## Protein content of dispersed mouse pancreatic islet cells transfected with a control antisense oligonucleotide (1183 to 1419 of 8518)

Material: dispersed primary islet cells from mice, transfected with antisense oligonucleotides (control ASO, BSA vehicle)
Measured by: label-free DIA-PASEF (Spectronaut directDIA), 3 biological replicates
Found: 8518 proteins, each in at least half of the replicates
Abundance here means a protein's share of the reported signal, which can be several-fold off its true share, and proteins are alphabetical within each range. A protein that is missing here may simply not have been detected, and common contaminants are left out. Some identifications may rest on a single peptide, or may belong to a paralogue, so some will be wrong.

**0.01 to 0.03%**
gene	description
Aacs	Acetoacetyl-CoA synthetase
Abcb9	ABC-type oligopeptide transporter ABCB9
Abr	Active breakpoint cluster region-related protein
Acad9	Complex I assembly factor ACAD9, mitochondrial
Acin1	Apoptotic chromatin condensation inducer in the nucleus
Acot11	Acyl-coenzyme A thioesterase 11
Acp2	Lysosomal acid phosphatase
Acta1	Actin, alpha skeletal muscle
Actr10	Actin-related protein 10
Adsl	Adenylosuccinate lyase
Akr1c14	3-alpha-hydroxysteroid dehydrogenase type 1
Ankfy1	Rabankyrin-5
Anxa3	Annexin A3
Ap1b1	AP-1 complex subunit beta-1
Apmap	Adipocyte plasma membrane-associated protein
Arf6	ADP-ribosylation factor 6
Arfgef1	Brefeldin A-inhibited guanine nucleotide-exchange protein 1
Atl3	Atlastin-3
Atp13a1	Endoplasmic reticulum transmembrane helix translocase
Atp6v1g1	V-type proton ATPase subunit G 1
Atp9a	Phospholipid-transporting ATPase
Bace2	Beta-secretase 2
Bag6	Large proline-rich protein BAG6
Bloc1s5	Biogenesis of lysosome-related organelles complex 1 subunit 5
Blvra	Biliverdin reductase A
Bpnt2	Golgi-resident adenosine 3',5'-bisphosphate 3'-phosphatase
Brf2	Transcription factor IIIB 50 kDa subunit
Brox	BRO1 domain-containing protein BROX
Btf3l4	Transcription factor BTF3 homolog 4
C1galt1	Glycoprotein-N-acetylgalactosamine 3-beta-galactosyltransferase 1
Cd81	CD81 antigen
Cdipt	CDP-diacylglycerol--inositol 3-phosphatidyltransferase
Cfl2	Cofilin-2
Chmp5	Charged multivesicular body protein 5
Ckap4	Cytoskeleton-associated protein 4
Ckap5	Cytoskeleton associated protein 5
Clptm1	Putative lipid scramblase CLPTM1
Clptm1l	Lipid scramblase CLPTM1L
Clpx	ATP-dependent clpX-like chaperone, mitochondrial
Cmtm4	CKLF-like MARVEL transmembrane domain-containing protein 4
Cndp2	Cytosolic non-specific dipeptidase
Cpb1	Carboxypeptidase B
Cpne4	Copine-4
Cpox	Oxygen-dependent coproporphyrinogen-III oxidase, mitochondrial
Cryz	Quinone oxidoreductase
Csnk2a1	Casein kinase II subunit alpha
Cstb	Cystatin-B
Ctnna2	Catenin alpha-2
Cyb5b	Cytochrome b5 type B
Czib	CXXC motif containing zinc binding protein
Dbt	Lipoamide acyltransferase component of branched-chain alpha-keto acid dehydrogenase complex, mitochondrial
Dctn1	Dynactin subunit 1
Ddi2	Protein DDI1 homolog 2
Degs1	Sphingolipid delta(4)-desaturase DES1
Dpm1	Dolichol-phosphate mannosyltransferase subunit 1
Dpp9	Dipeptidyl peptidase 9
Dpyd	Dihydropyrimidine dehydrogenase [NADP(+)]
Dusp3	Dual specificity protein phosphatase 3
Ece1	Endothelin-converting enzyme 1
Edc4	Enhancer of mRNA-decapping protein 4
Eea1	Early endosome antigen 1
Efhd2	EF hand domain containing 2
Ehd4	EH domain-containing protein 4
Eif3d	Eukaryotic translation initiation factor 3 subunit D
Eif3h	Eukaryotic translation initiation factor 3 subunit H
Eif3j1	Eukaryotic translation initiation factor 3 subunit J-A
Eif3m	Eukaryotic translation initiation factor 3 subunit M
Eif4g2	Eukaryotic translation initiation factor 4 gamma 2
Eif5	Eukaryotic translation initiation factor 5
Eif5b	Eukaryotic translation initiation factor 5B
Eipr1	EARP and GARP complex-interacting protein 1
Elapor2	Endosome/lysosome-associated apoptosis and autophagy regulator family member 2
Eno2	Gamma-enolase
Epb41l3	Band 4.1-like protein 3
Erlec1	Endoplasmic reticulum lectin 1
Ewsr1	RNA-binding protein EWS
Faf2	FAS-associated factor 2
Fahd2a	Oxaloacetate tautomerase Fahd2a, mitochondrial
Fubp1	Far upstream element (FUSE) binding protein 1
Fxr2	FMR1 autosomal homolog 2
G6pc2	Glucose-6-phosphatase 2
Galk2	N-acetylgalactosamine kinase
Gba1	Lysosomal acid glucosylceramidase
Gch1	GTP cyclohydrolase 1
Gfus	GDP-L-fucose synthase
Ggh	Gamma-glutamyl hydrolase
Gmpr	GMP reductase 1
Gmps	GMP synthase [glutamine-hydrolyzing]
Gnas	Guanine nucleotide-binding protein G(s) subunit alpha isoforms XLas
Gnptg	N-acetylglucosamine-1-phosphotransferase subunit gamma
Golga2	Golgin subfamily A member 2
Golm2	Protein GOLM2
Gstm5	Glutathione S-transferase Mu 5
Gtpbp1	GTP-binding protein 1
Hagh	Hydroxyacylglutathione hydrolase, mitochondrial
Hars1	Histidine--tRNA ligase, cytoplasmic
Hba-a1	Alpha globin 1
Hcfc1	Host cell factor 1
Hdac2	Histone deacetylase 2
Hexb	Beta-hexosaminidase subunit beta
Hnrnpll	Heterogeneous nuclear ribonucleoprotein L-like
Hnrnpul1	Heterogeneous nuclear ribonucleoprotein U-like protein 1
Hsd17b10	3-hydroxyacyl-CoA dehydrogenase type-2
Hspa1b	Heat shock 70 kDa protein 1B
Huwe1	E3 ubiquitin-protein ligase HUWE1
Ids	Iduronate 2-sulfatase
Impdh2	Inosine-5'-monophosphate dehydrogenase 2
Ints1	Integrator complex subunit 1
Ipo5	Importin-5
Isyna1	Inositol-3-phosphate synthase 1
Jtb	Protein JTB
L2hgdh	L-2-hydroxyglutarate dehydrogenase, mitochondrial
Lamtor1	Ragulator complex protein LAMTOR1
Lmf2	Lipase maturation factor 2
M6pr	Cation-dependent mannose-6-phosphate receptor
Man2c1	Alpha-mannosidase 2C1
Map1s	Microtubule-associated protein 1S
Map2	Microtubule-associated protein 2
Map4	Microtubule-associated protein 4
Mapk10	Stress-activated protein kinase JNK
Mbnl1	Muscleblind-like protein 1
Mia2	MIA SH3 domain ER export factor 2
Mon2	Protein MON2 homolog
Mtarc2	Mitochondrial amidoxime reducing component 2
Mtco1	Cytochrome c oxidase subunit 1
Mtmr6	Phosphatidylinositol-3,5-bisphosphate 3-phosphatase MTMR6
Mtrex	Exosome RNA helicase MTR4
Myo1c	Unconventional myosin-Ic
Myo5a	Myosin VA
Naa25	N-alpha-acetyltransferase 25, NatB auxiliary subunit
Nae1	NEDD8-activating enzyme E1 regulatory subunit
Naxe	NAD(P)H-hydrate epimerase
Ncln	Nicalin
Ncstn	Nicastrin
Ndufb5	NADH dehydrogenase [ubiquinone] 1 beta subcomplex subunit 5, mitochondrial
Ndufs7	NADH dehydrogenase [ubiquinone] iron-sulfur protein 7, mitochondrial
Neu1	Sialidase-1
Nfyc	Nuclear transcription factor Y subunit gamma
Nipsnap1	Protein NipSnap homolog 1
Nmt1	Glycylpeptide N-tetradecanoyltransferase 1
Npc1	NPC intracellular cholesterol transporter 1
Nqo1	NAD(P)H dehydrogenase [quinone] 1
Nup93	Nuclear pore complex protein Nup93
Paics	Bifunctional phosphoribosylaminoimidazole carboxylase/phosphoribosylaminoimidazole succinocarboxamide synthetase
Pawr	PRKC apoptosis WT1 regulator protein
Pclo	Protein piccolo
Pdxk	Pyridoxal kinase
Pdyn	Proenkephalin-B
Pfkp	ATP-dependent 6-phosphofructokinase, platelet type
Pgm2	Phosphopentomutase
Phf5a	PHD finger-like domain-containing protein 5A
Pitrm1	Presequence protease, mitochondrial
Pld3	5'-3' exonuclease PLD3
Ppat	Amidophosphoribosyltransferase
Ppp1cc	Serine/threonine-protein phosphatase PP1-gamma catalytic subunit
Prkar1b	cAMP-dependent protein kinase type I-beta regulatory subunit
Prmt1	Protein arginine N-methyltransferase 1
Psip1	PC4 and SFRS1-interacting protein
Psmd13	26S proteasome non-ATPase regulatory subunit 13
Psmd9	26S proteasome non-ATPase regulatory subunit 9
Ptpn1	Tyrosine-protein phosphatase non-receptor type 1
Pts	6-pyruvoyl tetrahydrobiopterin synthase
Pycr1	Pyrroline-5-carboxylate reductase 1, mitochondrial
Qsox2	Sulfhydryl oxidase 2
Rabggta	Geranylgeranyl transferase type-2 subunit alpha
Rad23b	UV excision repair protein RAD23 homolog B
Rangap1	Ran GTPase-activating protein 1
Rap1gap2	Rap1 GTPase-activating protein 2
Rasa1	RAS p21 protein activator 1
Rbbp7	Histone-binding protein RBBP7
Rbm14	RNA-binding protein 14
Reg1	Lithostathine-1
Rer1	Protein RER1
Rheb	GTP-binding protein Rheb
Rimbp2	RIMS-binding protein 2
Rpl10	Large ribosomal subunit protein uL16
Rpl28	Large ribosomal subunit protein eL28
Rpl35a	Large ribosomal subunit protein eL33
Rpl37a	Large ribosomal subunit protein eL43
Rps25	Small ribosomal subunit protein eS25
Rps27	Small ribosomal subunit protein eS27
Rps27a	Ubiquitin-ribosomal protein eS31 fusion protein
Rps6ka3	Ribosomal protein S6 kinase alpha-3
Safb2	Scaffold attachment factor B2
Sdcbp	Syntenin-1
Sec24b	SEC24 homolog B, COPII coat complex component
Sec63	Translocation protein SEC63 homolog
Selenof	Selenoprotein F
Sepsecs	O-phosphoseryl-tRNA(Sec) selenium transferase
Septin11	Septin-11
Sfxn2	Sideroflexin-2
Sh3bgrl	Adapter Sh3bgrl
Sil1	Nucleotide exchange factor SIL1
Slc30a9	Proton-coupled zinc antiporter SLC30A9, mitochondrial
Slc35b2	Adenosine 3'-phospho 5'-phosphosulfate transporter 1
Slc37a4	Solute carrier family 37 (glucose-6-phosphate transporter), member 4
Snrpd3	Small nuclear ribonucleoprotein Sm D3
Snx4	Sorting nexin-4
Sqstm1	Sequestosome-1
Srpk1	SRSF protein kinase 1
Stam2	Signal transducing adapter molecule 2
Stk26	Serine/threonine-protein kinase 26
Stx16	Syntaxin-16
Stx8	Syntaxin-8
Supt5h	Transcription elongation factor SPT5
Syp	Synaptophysin
Syt13	Synaptotagmin-13
Taok3	Serine/threonine-protein kinase TAO3
Tapbpl	Tapasin-related protein
Tars3	Threonine--tRNA ligase 2, cytoplasmic
Timm17b	Mitochondrial import inner membrane translocase subunit Tim17-B
Timm50	Mitochondrial import inner membrane translocase subunit TIM50
Tjp2	Tight junction protein 2
Tln2	Talin 2
Tmed1	Transmembrane emp24 domain-containing protein 1
Tmed8	Protein TMED8
Tmem205	Transmembrane protein 205
Tmem214	Transmembrane protein 214
Tom1	Target of Myb1 membrane trafficking protein
Tpd52	Tumor protein D52
Tsg101	Tumor susceptibility gene 101 protein
Ttc38	Tetratricopeptide repeat protein 38
Ttc39b	Tetratricopeptide repeat protein 39B
Uap1	UDP-N-acetylhexosamine pyrophosphorylase
Ube2v1	Ubiquitin-conjugating enzyme E2 variant 1
Ube3c	Ubiquitin-protein ligase E3C
Ufc1	Ubiquitin-fold modifier-conjugating enzyme 1
Umps	Uridine 5'-monophosphate synthase
Upp1	Uridine phosphorylase 1
Usp14	Ubiquitin carboxyl-terminal hydrolase 14
Usp7	Ubiquitin carboxyl-terminal hydrolase 7
Usp9x	ubiquitinyl hydrolase 1
Vps45	Vacuolar protein sorting-associated protein 45
Vti1b	Vesicle transport through interaction with t-SNAREs 1B
Vwa5b2	von Willebrand factor A domain-containing protein 5B2
Wdfy3	WD repeat and FYVE domain-containing protein 3
Xpo1	Exportin-1